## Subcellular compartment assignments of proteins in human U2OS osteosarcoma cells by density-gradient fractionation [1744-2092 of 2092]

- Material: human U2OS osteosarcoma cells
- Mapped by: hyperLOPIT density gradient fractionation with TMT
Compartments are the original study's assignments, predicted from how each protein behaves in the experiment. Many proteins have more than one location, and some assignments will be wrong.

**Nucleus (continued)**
XRCC1 (DNA repair protein XRCC1); XRCC5 (X-ray repair cross-complementing protein 5); XRCC6 (X-ray repair cross-complementing protein 6); XRN2 (5'-3' exoribonuclease 2); YBX1 (Y-box-binding protein 1); YBX3 (Y-box-binding protein 3); YLPM1 (YLP motif-containing protein 1); YTHDC1 (YTH domain-containing protein 1); YY1 (Transcriptional repressor protein YY1); ZC3H14 (Zinc finger CCCH domain-containing protein 14); ZC3H18 (Zinc finger CCCH domain-containing protein 18); ZC3H4 (Zinc finger CCCH domain-containing protein 4); ZCCHC8 (Zinc finger CCHC domain-containing protein 8); ZCCHC9 (Zinc finger CCHC domain-containing protein 9); ZCRB1 (Zinc finger CCHC-type and RNA-binding motif-containing protein 1); ZFHX3 (Zinc finger homeobox protein 3); ZFR (Zinc finger RNA-binding protein); ZHX2 (Zinc fingers and homeoboxes protein 2); ZMAT2 (Zinc finger matrin-type protein 2); ZNF207 (BUB3-interacting and GLEBS motif-containing protein ZNF207); ZNF24 (Zinc finger protein 24); ZNF281 (Zinc finger protein 281).
ZNF316 (Zinc finger protein 316); ZNF318 (Zinc finger protein 318); ZNF326 (DBIRD complex subunit ZNF326); ZNF384 (Zinc finger protein 384); ZNF48 (Zinc finger protein 48); ZNF593 (Zinc finger protein 593); ZNF608 (Zinc finger protein 608); ZNF609 (Zinc finger protein 609); ZNF638 (Zinc finger protein 638); ZNF830 (Zinc finger protein 830).

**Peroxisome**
ABCD1 (ATP-binding cassette sub-family D member 1); ABCD3 (ATP-binding cassette sub-family D member 3); ACAA1 (3-ketoacyl-CoA thiolase, peroxisomal); ACOT8 (Acyl-coenzyme A thioesterase 8); ACOX3 (Peroxisomal acyl-coenzyme A oxidase 3); AGPS (Alkyldihydroxyacetonephosphate synthase, peroxisomal); CAT (Catalase); DECR2 (Peroxisomal 2,4-dienoyl-CoA reductase [(3E)-enoyl-CoA-producing]); DHRS4 (Dehydrogenase/reductase SDR family member 4); ECI2 (Enoyl-CoA delta isomerase 2); EHHADH (Peroxisomal bifunctional enzyme); FAR1 (Fatty acyl-CoA reductase 1); GNPAT (Dihydroxyacetone phosphate acyltransferase); GSTK1 (Glutathione S-transferase kappa 1); HACL1 (2-hydroxyacyl-CoA lyase 1); HSD17B4 (Peroxisomal multifunctional enzyme type 2); LONP2 (Lon protease homolog 2, peroxisomal); PECR (Peroxisomal trans-2-enoyl-CoA reductase); PEX13 (Peroxisomal membrane protein PEX13).
PEX14 (Peroxisomal membrane protein PEX14); PEX16 (Peroxisomal membrane protein PEX16); PHYH (Phytanoyl-CoA dioxygenase, peroxisomal); PXMP2 (Peroxisomal membrane protein 2); SCP2 (Sterol carrier protein 2).

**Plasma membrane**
ABCB1 (ATP-dependent translocase ABCB1); ABCC1 (Multidrug resistance-associated protein 1); ABCC5 (ATP-binding cassette sub-family C member 5); ABCG1 (ATP-binding cassette sub-family G member 1); ACVR1 (Activin receptor type-1); ADAM15 (Disintegrin and metalloproteinase domain-containing protein 15); ADAM17 (Disintegrin and metalloproteinase domain-containing protein 17); ADAM9 (Disintegrin and metalloproteinase domain-containing protein 9); ADCY6 (Adenylate cyclase type 6); ADCY7 (Adenylate cyclase type 7); ADGRL1 (Adhesion G protein-coupled receptor L1); ADGRL2 (Adhesion G protein-coupled receptor L2).
ADGRL3 (Adhesion G protein-coupled receptor L3); AIDA (Axin interactor, dorsalization-associated protein); ALCAM (CD166 antigen); AMIGO2 (Amphoterin-induced protein 2); ANKIB1 (Ankyrin repeat and IBR domain-containing protein 1); ANTXR1 (Anthrax toxin receptor 1); APLP2 (Amyloid beta precursor like protein 2); ARVCF (Splicing regulator ARVCF); ATP11A (Phospholipid-transporting ATPase IH); ATP1A1 (Sodium/potassium-transporting ATPase subunit alpha-1); ATP2B1 (Plasma membrane calcium-transporting ATPase 1); ATP2B4 (Plasma membrane calcium-transporting ATPase 4).
ATP6V0C (V-type proton ATPase 16 kDa proteolipid subunit c): annotated in UniProt as cytoplasmic vesicle and clathrin-coated vesicle membrane; AXL (Tyrosine-protein kinase receptor UFO); B2M (Beta-2-microglobulin); BAIAP2L1 (BAR/IMD domain-containing adapter protein 2-like 1): annotated in UniProt as cytoplasm and cytoskeleton; BCAM (Basal cell adhesion molecule); BMPR1A (Bone morphogenetic protein receptor type-1A); BMPR2 (Bone morphogenetic protein receptor type-2); BSG (Basigin); BTN2A1 (Butyrophilin subfamily 2 member A1); CACHD1 (VWFA and cache domain-containing protein 1); CACNA2D1 (Voltage-dependent calcium channel subunit alpha-2/delta-1); CADM1 (Cell adhesion molecule 1).
CADM3 (Cell adhesion molecule 3); CADM4 (Cell adhesion molecule 4); CAPN5 (Calpain-5); CCNY (Cyclin-Y); CD109 (CD109 antigen); CD44 (CD44 antigen); CD55 (Complement decay-accelerating factor); CD81 (CD81 antigen); CDC42 (Cell division control protein 42 homolog); CDH11 (Cadherin-11); CDH2 (Cadherin-2); CELSR2 (Cadherin EGF LAG seven-pass G-type receptor 2).
CEMIP2 (Cell surface hyaluronidase CEMIP2); CHMP6 (Charged multivesicular body protein 6): annotated in UniProt as endomembrane system and endosome membrane; CNNM3 (Metal transporter CNNM3); CPM (Carboxypeptidase M); CSNK1G1 (Casein kinase I isoform gamma-1): annotated in UniProt as cytoplasm; CSNK1G3 (Casein kinase I isoform gamma-3): annotated in UniProt as cytoplasm; CSPG4 (Chondroitin sulfate proteoglycan 4); CTNNA1 (Catenin alpha-1); CTNNB1 (Catenin beta-1); CTNND1 (Catenin delta-1); CXADR (Coxsackievirus and adenovirus receptor); CYBRD1 (Plasma membrane ascorbate-dependent reductase CYBRD1).
DAG1 (Dystroglycan 1); DCBLD2 (Discoidin, CUB and LCCL domain-containing protein 2); DCUN1D3 (DCN1-like protein 3); DSG2 (Desmoglein-2); DYSF (Dysferlin); EFR3A (Protein EFR3 homolog A); EGFR (Epidermal growth factor receptor); EHD3 (EH domain-containing protein 3); ELFN1 (Protein ELFN1); ELFN2 (Protein phosphatase 1 regulatory subunit 29); ENG (Endoglin); ENPP1 (Ectonucleotide pyrophosphatase/phosphodiesterase family member 1).
EPB41L1 (Band 4.1-like protein 1): annotated in UniProt as cytoplasm and cytoskeleton; EPB41L3 (Band 4.1-like protein 3); EPHA2 (Ephrin type-A receptor 2); EPHA4 (Ephrin type-A receptor 4); EPHB2 (Ephrin type-B receptor 2); EPHB3 (Ephrin type-B receptor 3); EPHB4 (Ephrin type-B receptor 4); ERBB2 (Receptor tyrosine-protein kinase erbB-2); FAM171A1 (Protein FAM171A1); FAM234A (Protein FAM234A); FGFR1 (Fibroblast growth factor receptor 1); FRMD8 (FERM domain-containing protein 8).
GGT1 (Glutathione hydrolase 1 proenzyme); GNA11 (Guanine nucleotide-binding protein subunit alpha-11); GNA13 (Guanine nucleotide-binding protein subunit alpha-13); GNAI2 (Guanine nucleotide-binding protein G(i) subunit alpha-2); GNAI3 (Guanine nucleotide-binding protein G(i) subunit alpha-3); GNAO1 (Guanine nucleotide-binding protein G(o) subunit alpha); GNB1 (Guanine nucleotide-binding protein G(I)/G(S)/G(T) subunit beta-1); GNB2 (Guanine nucleotide-binding protein G(I)/G(S)/G(T) subunit beta-2); GNB4 (Guanine nucleotide-binding protein subunit beta-4); GNG5 (Guanine nucleotide-binding protein G(I)/G(S)/G(O) subunit gamma-5); GNG7 (Guanine nucleotide-binding protein G(I)/G(S)/G(O) subunit gamma-7); GOLGA7 (Golgin subfamily A member 7): annotated in UniProt as Golgi.
GPC1 (Glypican-1); GPR108 (Protein GPR108): annotated in UniProt as Golgi; GPR39 (G-protein coupled receptor 39); GPRC5A (Retinoic acid-induced protein 3); GPRIN1 (G protein-regulated inducer of neurite outgrowth 1); HGS (Hepatocyte growth factor-regulated tyrosine kinase substrate): annotated in UniProt as cytoplasm and early endosome membrane; HLA-A (HLA class I histocompatibility antigen, A alpha chain); HRAS (GTPase HRas); IGF1R (Insulin-like growth factor 1 receptor); IGLON5 (IgLON family member 5); IGSF3 (Immunoglobulin superfamily member 3); IGSF8 (Immunoglobulin superfamily member 8).
IL17RD (Interleukin-17 receptor D); IL1RAP (Interleukin-1 receptor accessory protein); INPP5A (Inositol polyphosphate-5-phosphatase A); INSR (Insulin receptor); ITGA1 (Integrin alpha-1); ITGA2 (Integrin alpha-2); ITGA3 (Integrin alpha-3); ITGA5 (Integrin alpha-5); ITGA7 (Integrin alpha-7); ITGAV (Integrin alpha-V); ITGB1 (Integrin beta-1); ITGB3 (Integrin beta-3).
ITGB4 (Integrin beta-4); ITGB5 (Integrin beta-5); ITGB8 (Integrin beta-8); JAK1 (Tyrosine-protein kinase JAK1): annotated in UniProt as endomembrane system; JAM2 (Junctional adhesion molecule B); JUP (Junction plakoglobin); KCNN4 (Intermediate conductance calcium-activated potassium channel protein 4); KRIT1 (Krev interaction trapped protein 1); L1CAM (Neural cell adhesion molecule L1); LAT2 (Linker for activation of T-cells family member 2); LGALS3BP (Galectin-3-binding protein); LGALS8 (Galectin-8): annotated in UniProt as cytoplasmic vesicle and cytoplasm.
LMTK2 (Serine/threonine-protein kinase LMTK2); LRIG1 (Leucine-rich repeats and immunoglobulin-like domains protein 1); LRP12 (Low-density lipoprotein receptor-related protein 12); LRP6 (Low-density lipoprotein receptor-related protein 6); LRRC4B (Leucine-rich repeat-containing protein 4B); LRRC57 (Leucine-rich repeat-containing protein 57); LRRC8A (Volume-regulated anion channel subunit LRRC8A); LRRN1 (Leucine-rich repeat neuronal protein 1); LSAMP (Limbic system-associated membrane protein); MBLAC2 (Acyl-coenzyme A thioesterase MBLAC2); MCAM (Cell surface glycoprotein MUC18); MELTF (Melanotransferrin).
MET (Hepatocyte growth factor receptor); MPP2 (MAGUK p55 subfamily member 2): annotated in UniProt as cytoplasm and cytoskeleton; MPZL1 (Myelin protein zero-like protein 1); MYADM (Myeloid-associated differentiation marker); MYRF (Myelin regulatory factor): annotated in UniProt as endoplasmic reticulum and nucleus; NCAM1 (Neural cell adhesion molecule 1); NCSTN (Nicastrin); NECTIN1 (Nectin-1); NECTIN2 (Nectin-2); NEGR1 (Neuronal growth regulator 1); NGFR (Tumor necrosis factor receptor superfamily member 16); NHERF1 (Na(+)/H(+) exchange regulatory cofactor NHE-RF1).
NINJ1 (Ninjurin-1); NOTCH3 (Neurogenic locus notch homolog protein 3); NPR2 (Atrial natriuretic peptide receptor 2); NPTN (Neuroplastin); NRP1 (Neuropilin-1); NTM (Neurotrimin); PACSIN3 (Protein kinase C and casein kinase substrate in neurons protein 3); PALM (Paralemmin-1); PALS2 (Protein PALS2); PCDHGC3 (Protocadherin gamma-C3); PDE10A (cAMP and cAMP-inhibited cGMP 3',5'-cyclic phosphodiesterase 10A): annotated in UniProt as cytoplasm and cytosol; PDGFRA (Platelet-derived growth factor receptor alpha).
PDGFRB (Platelet-derived growth factor receptor beta); PLAUR (Urokinase plasminogen activator surface receptor); PLCD3 (1-phosphatidylinositol 4,5-bisphosphate phosphodiesterase delta-3); PLXNA1 (Plexin-A1); PLXNB1 (Plexin-B1); PLXNB2 (Plexin-B2); PLXND1 (Plexin-D1); PSEN1 (Presenilin-1); PTCH1 (Protein patched homolog 1); PTK7 (Inactive tyrosine-protein kinase 7); PTPRA (Receptor-type tyrosine-protein phosphatase alpha); PTPRF (Receptor-type tyrosine-protein phosphatase F).
PTPRG (Receptor-type tyrosine-protein phosphatase gamma); PTPRJ (Receptor-type tyrosine-protein phosphatase eta); PTPRK (Receptor-type tyrosine-protein phosphatase kappa); PVR (Poliovirus receptor); RAB13 (Ras-related protein Rab-13); RAB1A (Ras-related protein Rab-1A): annotated in UniProt as Golgi and endoplasmic reticulum; RAB23 (Ras-related protein Rab-23); RAB31 (Ras-related protein Rab-31): annotated in UniProt as Golgi and early endosome; RAB35 (Ras-related protein Rab-35); RAB43 (Ras-related protein Rab-43): annotated in UniProt as cytoplasmic vesicle and phagosome; RAB8A (Ras-related protein Rab-8A); RAB8B (Ras-related protein Rab-8B).
RAB9A (Ras-related protein Rab-9A); RAC1 (Ras-related C3 botulinum toxin substrate 1); RALA (Ras-related protein Ral-A); RALB (Ras-related protein Ral-B); RAP1A (Ras-related protein Rap-1A); RAP1B (Ras-related protein Rap-1b); RELL1 (RELT-like protein 1); RFTN1 (Raftlin); RHBDF1 (Inactive rhomboid protein 1): annotated in UniProt as endoplasmic reticulum and Golgi; RHBDF2 (Inactive rhomboid protein 2); RHOA (Transforming protein RhoA); RHOG (Rho-related GTP-binding protein RhoG).
ROBO1 (Roundabout homolog 1); ROR1 (Inactive tyrosine-protein kinase transmembrane receptor ROR1); ROR2 (Tyrosine-protein kinase transmembrane receptor ROR2); RP2 (Protein XRP2); RRAS (Ras-related protein R-Ras); RRAS2 (Ras-related protein R-Ras2); RSPRY1 (RING finger and SPRY domain-containing protein 1); SCARA3 (Scavenger receptor class A member 3): annotated in UniProt as endoplasmic reticulum and Golgi; SDK2 (Protein sidekick-2); SIRPA (Tyrosine-protein phosphatase non-receptor type substrate 1); SLC12A2 (Solute carrier family 12 member 2); SLC12A7 (Solute carrier family 12 member 7).
SLC16A1 (Monocarboxylate transporter 1); SLC19A1 (Reduced folate transporter); SLC1A4 (Neutral amino acid transporter A); SLC1A5 (Neutral amino acid transporter B(0)); SLC2A1 (Solute carrier family 2, facilitated glucose transporter member 1); SLC2A3 (Solute carrier family 2, facilitated glucose transporter member 3); SLC30A1 (Proton-coupled zinc antiporter SLC30A1); SLC39A10 (Zinc transporter ZIP10); SLC39A6 (Zinc transporter ZIP6); SLC44A1 (Choline transporter-like protein 1); SLC4A2 (Anion exchange protein 2); SLC5A3 (Sodium/myo-inositol cotransporter).
SLC5A6 (Sodium-dependent multivitamin transporter); SLC7A1 (High affinity cationic amino acid transporter 1); SLC7A5 (Large neutral amino acids transporter small subunit 1); SLITRK6 (SLIT and NTRK-like protein 6); SMPDL3B (Acid sphingomyelinase-like phosphodiesterase 3b); SNAP23 (Synaptosomal-associated protein 23); SNAP25 (Synaptosomal-associated protein 25); SNAP29 (Synaptosomal-associated protein 29): annotated in UniProt as cytoplasm and Golgi; SPRED2 (Sprouty-related, EVH1 domain-containing protein 2); SRC (Proto-oncogene tyrosine-protein kinase Src); STAM2 (Signal transducing adapter molecule 2): annotated in UniProt as cytoplasm and early endosome membrane; STUB1 (E3 ubiquitin-protein ligase CHIP): annotated in UniProt as cytoplasm and nucleus.
STX1B (Syntaxin-1B); STX2 (Syntaxin-2); STX4 (Syntaxin-4); STXBP2 (Syntaxin-binding protein 2); SVIP (Small VCP/p97-interacting protein); SYNGR2 (Synaptogyrin-2): annotated in UniProt as cytoplasmic vesicle membrane and cytoplasmic vesicle; TENM3 (Teneurin-3); THY1 (Thy-1 membrane glycoprotein); TIMP1 (Metalloproteinase inhibitor 1); TIMP2 (Metalloproteinase inhibitor 2); TMEM30A (Cell cycle control protein 50A); TSPAN14 (Tetraspanin-14).
UNC93B1 (Protein unc-93 homolog B1): annotated in UniProt as endoplasmic reticulum and endosome; VANGL1 (Vang-like protein 1); VASN (Vasorin); YES1 (Tyrosine-protein kinase Yes); ZDHHC8 (Palmitoyltransferase ZDHHC8): annotated in UniProt as Golgi and mitochondrion.

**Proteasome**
ADRM1 (Proteasomal ubiquitin receptor ADRM1); IMPDH2 (Inosine-5'-monophosphate dehydrogenase 2); PSMA1 (Proteasome subunit alpha type-1); PSMA2 (Proteasome subunit alpha type-2); PSMA3 (Proteasome subunit alpha type-3); PSMA4 (Proteasome subunit alpha type-4); PSMA5 (Proteasome subunit alpha type-5); PSMA6 (Proteasome subunit alpha type-6); PSMA7 (Proteasome subunit alpha type-7); PSMB1 (Proteasome subunit beta type-1); PSMB2 (Proteasome subunit beta type-2); PSMB3 (Proteasome subunit beta type-3); PSMB4 (Proteasome subunit beta type-4); PSMB5 (Proteasome subunit beta type-5); PSMB6 (Proteasome subunit beta type-6); PSMB7 (Proteasome subunit beta type-7); PSMB8 (Proteasome subunit beta type-8); PSMC1 (26S proteasome regulatory subunit 4); PSMC2 (26S proteasome regulatory subunit 7); PSMC3 (26S proteasome regulatory subunit 6A); PSMC4 (26S proteasome regulatory subunit 6B); PSMC5 (26S proteasome regulatory subunit 8); PSMC6 (26S proteasome regulatory subunit 10B); PSMD1 (26S proteasome non-ATPase regulatory subunit 1).
PSMD10 (26S proteasome non-ATPase regulatory subunit 10); PSMD11 (26S proteasome non-ATPase regulatory subunit 11); PSMD12 (26S proteasome non-ATPase regulatory subunit 12); PSMD13 (26S proteasome non-ATPase regulatory subunit 13); PSMD14 (26S proteasome non-ATPase regulatory subunit 14); PSMD2 (26S proteasome non-ATPase regulatory subunit 2); PSMD3 (26S proteasome non-ATPase regulatory subunit 3); PSMD4 (26S proteasome non-ATPase regulatory subunit 4); PSMD6 (26S proteasome non-ATPase regulatory subunit 6); PSMD7 (26S proteasome non-ATPase regulatory subunit 7); PSMD8 (26S proteasome non-ATPase regulatory subunit 8); PSME4 (Proteasome activator complex subunit 4).